== Human HepaRG liver cells treated with 5 µM tebufenpyrad versus solvent for 24 h ==

Differentiated HepaRG cells, a human hepatocyte-like cell line, were given 5 µM tebufenpyrad or the 1% DMSO solvent for 24 hours. Tebufenpyrad is a pesticide that inhibits mitochondrial complex I, so treated cells must cope with less respiratory ATP.

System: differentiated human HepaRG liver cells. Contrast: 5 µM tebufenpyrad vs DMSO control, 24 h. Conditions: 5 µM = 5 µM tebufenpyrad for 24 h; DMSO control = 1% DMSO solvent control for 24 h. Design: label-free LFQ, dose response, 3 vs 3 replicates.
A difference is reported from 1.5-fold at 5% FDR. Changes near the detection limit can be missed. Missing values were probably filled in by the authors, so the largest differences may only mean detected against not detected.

Of 2366 proteins compared, 5 were higher and 14 lower in “5 µM” than in “DMSO control”.

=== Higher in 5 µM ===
SQSTM1 (Sequestosome-1): 2.9×; CHCHD2/CHCHD2P9 (Coiled-coil-helix-coiled-coil-helix domain-containing protein 2): 2.8×; GYG1 (Glycogenin-1): 1.9×; PLIN2 (Perilipin-2): 1.7×; SLC3A2 (Amino acid transporter heavy chain SLC3A2): 1.6×.

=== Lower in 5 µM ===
C3 (Complement C3): 3.8×; RPL22L1 (Ribosomal protein eL22-like): 2.9×; SDF4 (45 kDa calcium-binding protein): 2.6×; ANXA8L1 (Annexin A8-like protein 1): 2.1×; ORM1 (Alpha-1-acid glycoprotein 1): 2×; CSDE1 (Cold shock domain-containing protein E1): 1.9×; STEAP3 (Metalloreductase STEAP3): 1.9×; LRP1 (Prolow-density lipoprotein receptor-related protein 1): 1.9×; PCNA (Proliferating cell nuclear antigen): 1.9×; STAT3 (Signal transducer and activator of transcription 3): 1.8×; PLCXD3 (PI-PLC X domain-containing protein 3): 1.7×; ACTL8 (Actin-like protein 8): 1.6×; PEG10 (Retrotransposon-derived protein PEG10): 1.6×.
STAT1 (Signal transducer and activator of transcription 1-alpha/beta): 1.6×.

SQSTM1 (p62), an autophagy and stress adaptor, and the mitochondrial protein CHCHD2 rise almost threefold. On the lower side are inflammatory and acute-phase proteins, including complement C3, alpha-1-acid glycoprotein 1, STAT3 and STAT1. The proliferation marker PCNA is also lower.